XP_017262604.1 – ATP synthase subunit delta, mitochondrial, Kryptolebias marmoratus

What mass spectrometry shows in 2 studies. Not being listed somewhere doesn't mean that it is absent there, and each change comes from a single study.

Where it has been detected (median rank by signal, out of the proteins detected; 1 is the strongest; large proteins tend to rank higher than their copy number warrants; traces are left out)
- forebrain  no. 250 of 1200 (1 study)
- brain  no. 380 of 810 (1 study)
- liver  no. 450 of 800 (1 study)